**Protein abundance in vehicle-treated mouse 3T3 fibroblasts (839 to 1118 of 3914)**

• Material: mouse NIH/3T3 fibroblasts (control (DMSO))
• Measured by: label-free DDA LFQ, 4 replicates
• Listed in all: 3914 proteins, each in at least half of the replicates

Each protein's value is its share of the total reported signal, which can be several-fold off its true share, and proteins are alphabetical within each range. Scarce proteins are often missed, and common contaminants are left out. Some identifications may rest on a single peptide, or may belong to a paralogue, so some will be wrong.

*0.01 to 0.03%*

| gene | protein name |
| --- | --- |
| Aacs | Acetoacetyl-CoA synthetase |
| Abcb1b | ATP-dependent translocase ABCB1 |
| Abcf1 | ATP-binding cassette sub-family F member 1 |
| Acad9 | Complex I assembly factor ACAD9, mitochondrial |
| Acads | Short-chain specific acyl-CoA dehydrogenase, mitochondrial |
| Acp1 | Low molecular weight phosphotyrosine protein phosphatase |
| Actr1b | Beta-centractin |
| Add1 | Alpha-adducin |
| Adk | Adenosine kinase |
| Afdn | Afadin |
| Aifm1 | Apoptosis-inducing factor 1, mitochondrial |
| Aimp2 | Aminoacyl tRNA synthase complex-interacting multifunctional protein 2 |
| Akr1c13 | Aldo-keto reductase family 1 member C13 |
| Alad | Delta-aminolevulinic acid dehydratase |
| Anxa11 | Annexin A11 |
| Ap2a1 | AP-2 complex subunit alpha-1 |
| Ap2m1 | AP-2 complex subunit mu |
| Arf4 | ADP-ribosylation factor 4 |
| Arhgap1 | Rho GTPase-activating protein 1 |
| Arpc3 | Actin-related protein 2/3 complex subunit 3 |
| Arpc5 | Actin-related protein 2/3 complex subunit 5 |
| Atp5mf | ATP synthase F(0) complex subunit f, mitochondrial |
| Atp5pb | ATP synthase peripheral stalk subunit b, mitochondrial |
| Atp6v1b2/Atp6v1b1 | V-type proton ATPase subunit B, brain isoform |
| Atxn2l | Ataxin-2-like protein |
| Bag6 | Large proline-rich protein BAG6 |
| Bax | Apoptosis regulator BAX |
| Baz1b | Tyrosine-protein kinase BAZ1B |
| Bcap31 | B-cell receptor-associated protein 31 |
| Bin1 | Myc box-dependent-interacting protein 1 |
| Blmh | Bleomycin hydrolase |
| Bop1 | Ribosome biogenesis protein BOP1 |
| Bsg | Basigin |
| Btf3l4 | Transcription factor BTF3 homolog 4 |
| Cab39/Cab39l | Calcium-binding protein 39 |
| Capns1/Capns2 | Calpain small subunit 1 |
| Cavin2 | Caveolae-associated protein 2 |
| Cd34 | Hematopoietic progenitor cell antigen CD34 |
| Cd81 | CD81 antigen |
| Cd9 | CD9 antigen |
| Cdc5l | Cell division cycle 5-like protein |
| Cfl2 | Cofilin-2 |
| Chmp4b/Chmp4c | Charged multivesicular body protein 4b |
| Chordc1 | Cysteine and histidine-rich domain-containing protein 1 |
| Ciapin1 | Anamorsin |
| Clint1 | Clathrin interactor 1 |
| Cluh | Clustered mitochondria protein homolog |
| Cnot1 | CCR4-NOT transcription complex subunit 1 |
| Col6a2 | Collagen alpha-2(VI) chain |
| Colgalt1 | Procollagen galactosyltransferase 1 |
| Comt | Catechol O-methyltransferase |
| Cope | Coatomer subunit epsilon |
| Cops5 | COP9 signalosome complex subunit 5 |
| Coro1b | Coronin-1B |
| Cox6b1 | Cytochrome c oxidase subunit 6B1 |
| Cpne1 | Copine-1 |
| Cpne3 | Copine-3 |
| Crk | Adapter molecule crk |
| Crkl | Crk-like protein |
| Crot | Peroxisomal carnitine O-octanoyltransferase |
| Csnk2b | Casein kinase II subunit beta |
| Cspg4 | Chondroitin sulfate proteoglycan 4 |
| Csrp1 | Cysteine and glycine-rich protein 1 |
| Ctbp2 | C-terminal-binding protein 2 |
| Ctsz | Cathepsin Z |
| Cul1 | Cullin-1 |
| Cul3 | Cullin-3 |
| Cyb5b | Cytochrome b5 type B |
| Cyc1 | Cytochrome c1, heme protein, mitochondrial |
| Cyrib/Cyria | CYFIP-related Rac1 interactor B |
| Dab2 | Disabled homolog 2 |
| Dad1 | Dolichyl-diphosphooligosaccharide--protein glycosyltransferase subunit DAD1 |
| Dazap1 | DAZ-associated protein 1 |
| Dbnl | Drebrin-like protein |
| Dcps | m7GpppX diphosphatase |
| Dctn1 | Dynactin subunit 1 |
| Ddah1/Ddah2 | N(G),N(G)-dimethylarginine dimethylaminohydrolase 1 |
| Ddt | D-dopachrome decarboxylase |
| Ddx39b | Spliceosome RNA helicase Ddx39b |
| Ddx42 | ATP-dependent RNA helicase DDX42 |
| Dhfr | Dihydrofolate reductase |
| Dnajb1 | DnaJ homolog subfamily B member 1 |
| Dnm1 | Dynamin-1 |
| Dnpep | Aspartyl aminopeptidase |
| Dut | Deoxyuridine 5'-triphosphate nucleotidohydrolase |
| Dync1i2 | Cytoplasmic dynein 1 intermediate chain 2 |
| Dync1li1 | Cytoplasmic dynein 1 light intermediate chain 1 |
| Eci1 | Enoyl-CoA delta isomerase 1, mitochondrial |
| Edc4 | Enhancer of mRNA-decapping protein 4 |
| Eea1 | Early endosome antigen 1 |
| Eif3k | Eukaryotic translation initiation factor 3 subunit K |
| Elp1 | Elongator complex protein 1 |
| Eps15 | Epidermal growth factor receptor substrate 15 |
| Eral1 | GTPase Era, mitochondrial |
| Ero1a/Ero1b | ERO1-like protein alpha |
| Ewsr1 | RNA-binding protein EWS |
| Fam114a1 | Protein Noxp20 |
| Far1 | Fatty acyl-CoA reductase 1 |
| Farsa | Phenylalanine--tRNA ligase alpha subunit |
| Fau | Ubiquitin-like FUBI-ribosomal protein eS30 fusion protein |
| Fkbp11 | Peptidyl-prolyl cis-trans isomerase FKBP11 |
| Ftsj3 | pre-rRNA 2'-O-ribose RNA methyltransferase FTSJ3 |
| Fubp3 | Far upstream element (FUSE) binding protein 3 |
| G3bp2 | Ras GTPase-activating protein-binding protein 2 |
| Gaa | Lysosomal alpha-glucosidase |
| Gbf1 | Golgi-specific brefeldin A-resistance guanine nucleotide exchange factor 1 |
| Gclm | Glutamate--cysteine ligase regulatory subunit |
| Gfm1 | Elongation factor G, mitochondrial |
| Gfpt1 | Glutamine--fructose-6-phosphate aminotransferase [isomerizing] 1 |
| Gnas | Guanine nucleotide-binding protein G(s) subunit alpha isoforms XLas |
| Gnb1/Gnb3 | Guanine nucleotide-binding protein G(I)/G(S)/G(T) subunit beta-1 |
| Gng12 | Guanine nucleotide-binding protein G(I)/G(S)/G(O) subunit gamma-12 |
| Gps1 | COP9 signalosome complex subunit 1 |
| Grb14 | Growth factor receptor-bound protein 14 |
| Gsr | Glutathione reductase, mitochondrial |
| Gsta4/Gsta3/Gsta1 | Glutathione S-transferase A4 |
| Gstm2/Gstm7/Gstm4 | Glutathione S-transferase Mu 2 |
| Gtpbp4 | GTP-binding protein 4 |
| H1-1 | Histone H1.1 |
| H1-2/H1-6 | Histone H1.2 |
| H2az2/H2az1 | Histone H2A.V |
| Hat1 | Histone acetyltransferase type B catalytic subunit |
| Hdac2 | Histone deacetylase 2 |
| Hebp1 | Heme-binding protein 1 |
| Hmgb2 | High mobility group protein B2 |
| Hmgcs1/Hmgcs2 | Hydroxymethylglutaryl-CoA synthase, cytoplasmic |
| Hnrnpll | Heterogeneous nuclear ribonucleoprotein L-like |
| Hnrnpul2 | Heterogeneous nuclear ribonucleoprotein U-like protein 2 |
| Hpcal1/Hpca/Ncald | Hippocalcin-like protein 1 |
| Hsd17b12 | Very-long-chain 3-oxoacyl-CoA reductase |
| Hspa1a/Hspa1b | Heat shock 70 kDa protein 1A |
| Idh3b | Isocitrate dehydrogenase |
| Idi1 | Isopentenyl-diphosphate Delta-isomerase 1 |
| Igf2bp2 | Insulin-like growth factor 2 mRNA-binding protein 2 |
| Ilf3/Strbp | Interleukin enhancer-binding factor 3 |
| Ilk | Scaffold protein ILK |
| Ipo4 | Importin-4 |
| Ipo7 | Importin-7 |
| Itpr3/Itpr2/Itpr1 | Inositol 1,4,5-trisphosphate-gated calcium channel ITPR3 |
| Ivd | Isovaleryl-CoA dehydrogenase, mitochondrial |
| Jup | Junction plakoglobin |
| Klc1 | Kinesin light chain 1 |
| Kpna3 | Importin subunit alpha-4 |
| Kpna6 | Importin subunit alpha-7 |
| Lamc1 | Laminin subunit gamma-1 |
| Lamp1 | Lysosome-associated membrane glycoprotein 1 |
| Larp1 | La-related protein 1 |
| Ldhb | L-lactate dehydrogenase B chain |
| Letm1 | Mitochondrial proton/calcium exchanger protein |
| Lman2 | Vesicular integral-membrane protein VIP36 |
| Lnpep | Leucyl-cystinyl aminopeptidase |
| Lrpap1 | Alpha-2-macroglobulin receptor-associated protein |
| Luc7l2 | Putative RNA-binding protein Luc7-like 2 |
| Lyar | Cell growth-regulating nucleolar protein |
| Macf1 | Microtubule-actin cross-linking factor 1, isoforms 1/2/3/4 |
| Mbnl1 | Muscleblind-like protein 1 |
| Mrpl12 | Large ribosomal subunit protein bL12m |
| Mtdh | Protein LYRIC |
| Mtpn | Myotrophin |
| Myef2 | Myelin expression factor 2 |
| Myg1 | MYG1 exonuclease |
| Myh14 | Myosin-14 |
| Naa50 | N-alpha-acetyltransferase 50 |
| Nampt | Nicotinamide phosphoribosyltransferase |
| Nans | N-acetylneuraminate-9-phosphate synthase |
| Nap1l4 | Nucleosome assembly protein 1-like 4 |
| Nat10 | RNA cytidine acetyltransferase |
| Ncapd2 | Condensin complex subunit 1 |
| Nckap1 | Nck-associated protein 1 |
| Ndrg1 | Protein NDRG1 |
| Ndufa4 | Cytochrome c oxidase subunit NDUFA4 |
| Ndufs1 | NADH-ubiquinone oxidoreductase 75 kDa subunit, mitochondrial |
| Nnt | NAD(P) transhydrogenase, mitochondrial |
| Nop2 | Nucleolar protein 1 |
| Npc2 | NPC intracellular cholesterol transporter 2 |
| Nt5c | 5'(3')-deoxyribonucleotidase, cytosolic type |
| Nudt21 | Cleavage and polyadenylation specificity factor subunit 5 |
| Nudt5 | ADP-sugar pyrophosphatase |
| Nup93 | Nuclear pore complex protein Nup93 |
| Pafah1b1 | Platelet-activating factor acetylhydrolase IB subunit beta |
| Papss1 | Bifunctional 3'-phosphoadenosine 5'-phosphosulfate synthase 1 |
| Papss2 | Bifunctional 3'-phosphoadenosine 5'-phosphosulfate synthase 2 |
| Pcbp3 | Poly(rC)-binding protein 3 |
| Pck2 | Phosphoenolpyruvate carboxykinase [GTP], mitochondrial |
| Pds5a | Sister chromatid cohesion protein PDS5 homolog A |
| Pds5b | Sister chromatid cohesion protein PDS5 homolog B |
| Pea15 | Astrocytic phosphoprotein PEA-15 |
| Pes1 | Pescadillo homolog |
| Pgrmc2 | Membrane-associated progesterone receptor component 2 |
| Pitpna | Phosphatidylinositol transfer protein alpha isoform |
| Plxnb2/Plxnc1/Plxnd1 | Plexin-B2 |
| Pmpcb | Mitochondrial-processing peptidase subunit beta |
| Pnp | Purine nucleoside phosphorylase |
| Ppfibp1/Ppfibp2 | Liprin-beta-1 |
| Ppp1r12a | Protein phosphatase 1 regulatory subunit 12A |
| Ppp1r14b | Protein phosphatase 1 regulatory subunit 14B |
| Ppp2r1b | Serine/threonine-protein phosphatase 2A 65 kDa regulatory subunit A beta isoform |
| Ppp2r5b | Serine/threonine-protein phosphatase 2A 56 kDa regulatory subunit beta isoform |
| Ppp3r1/Ppp3r2 | Calcineurin subunit B type 1 |
| Ppp5c | Serine/threonine-protein phosphatase 5 |
| Prrc1 | Protein PRRC1 |
| Prrc2c | Protein PRRC2C |
| Psmd8 | 26S proteasome non-ATPase regulatory subunit 8 |
| Psme1 | Proteasome activator complex subunit 1 |
| Psme3 | Proteasome activator complex subunit 3 |
| Psph | Phosphoserine phosphatase |
| Ptgis | Prostacyclin synthase |
| Ptms | Parathymosin |
| Pycr2 | Pyrroline-5-carboxylate reductase 2 |
| Pygb/Pygm/Pygl | Glycogen phosphorylase, brain form |
| Rab10/Rab13 | Ras-related protein Rab-10 |
| Rap1gds1 | Rap1 GTPase-GDP dissociation stimulator 1 |
| Rbbp4 | Histone-binding protein RBBP4 |
| Rbm3 | RNA-binding protein 3 |
| Rbm39 | RNA-binding protein 39 |
| Rbm8a | RNA-binding protein 8A |
| Rcc1 | Regulator of chromosome condensation |
| Rdx | Radixin |
| Reep5 | Receptor expression-enhancing protein 5 |
| Ripk3 | Receptor-interacting serine/threonine-protein kinase 3 |
| Rpa1 | Replication protein A 70 kDa DNA-binding subunit |
| Rps6ka3/Rps6ka1/Rps6ka2 | Ribosomal protein S6 kinase alpha-3 |
| Rrp12 | RRP12-like protein |
| Rttn | Rotatin |
| Safb | Scaffold attachment factor B1 |
| Sarnp | SAP domain-containing ribonucleoprotein |
| Scarb2 | Lysosome membrane protein 2 |
| Sdhb | Succinate dehydrogenase [ubiquinone] iron-sulfur subunit, mitochondrial |
| Sec23a | Protein transport protein Sec23A |
| Sec24d | SEC24 homolog D, COPII coat complex component |
| Sf1 | Splicing factor 1 |
| Sf3a3 | Splicing factor 3A subunit 3 |
| Sgpl1 | Sphingosine-1-phosphate lyase 1 |
| Sgta | Small glutamine-rich tetratricopeptide repeat-containing protein alpha |
| Sh3kbp1 | SH3 domain-containing kinase-binding protein 1 |
| Slc38a2 | Sodium-coupled neutral amino acid symporter 2 |
| Slk | STE20-like serine/threonine-protein kinase |
| Smc1a | Structural maintenance of chromosomes protein 1A |
| Smc3 | Structural maintenance of chromosomes protein 3 |
| Smc4 | Structural maintenance of chromosomes protein 4 |
| Sms | Spermine synthase |
| Snrpa1 | U2 small nuclear ribonucleoprotein A' |
| Snrpn/Snrpb | Small nuclear ribonucleoprotein-associated protein N |
| Snx9 | Sorting nexin-9 |
| Sqor | Sulfide:quinone oxidoreductase, mitochondrial |
| Srp54 | Signal recognition particle subunit SRP54 |
| Srp68 | Signal recognition particle subunit SRP68 |
| Srpra | Signal recognition particle receptor subunit alpha |
| Srprb | Signal recognition particle receptor subunit beta |
| Srsf7 | Serine/arginine-rich splicing factor 7 |
| Ssrp1 | FACT complex subunit SSRP1 |
| Sucla2 | Succinate--CoA ligase [ADP-forming] subunit beta, mitochondrial |
| Sugt1 | Protein SGT1 homolog |
| Tbcd | Tubulin-specific chaperone D |
| Tfg | TFG protein |
| Tfrc | Transferrin receptor protein 1 |
| Tgm2 | Protein-glutamine gamma-glutamyltransferase 2 |
| Tln2 | Talin-2 |
| Tmed2 | Transmembrane emp24 domain-containing protein 2 |
| Tmed9 | Transmembrane emp24 domain-containing protein 9 |
| Tomm70 | Mitochondrial import receptor subunit TOM70 |
| Tra2b | Transformer-2 protein homolog beta |
| Trim47 | E3 ubiquitin-protein ligase TRIM47 |
| Twf1 | Twinfilin-1 |
| Txndc12 | Thioredoxin domain-containing protein 12 |
| Txndc17 | Thioredoxin domain-containing protein 17 |
| Uba6 | Ubiquitin-like modifier-activating enzyme 6 |
| Ube2d3/Ube2d1/Ube2d2b | Ubiquitin-conjugating enzyme E2 D3 |
| Ube2k | Ubiquitin-conjugating enzyme E2 K |
| Ube2o | (E3-independent) E2 ubiquitin-conjugating enzyme UBE2O |
| Ubr4 | E3 ubiquitin-protein ligase UBR4 |
| Ubtf | Nucleolar transcription factor 1 |
| Ugp2 | UTP--glucose-1-phosphate uridylyltransferase |
| Usp14 | Ubiquitin carboxyl-terminal hydrolase 14 |
| Usp15 | Ubiquitin carboxyl-terminal hydrolase 15 |
| Usp7 | Ubiquitin carboxyl-terminal hydrolase 7 |
| Vps4b/Fignl1 | Vacuolar protein sorting-associated protein 4B |
| Wars1 | Tryptophan--tRNA ligase, cytoplasmic |
| Xrn2 | 5'-3' exoribonuclease 2 |
| Zmpste24 | CAAX prenyl protease 1 homolog |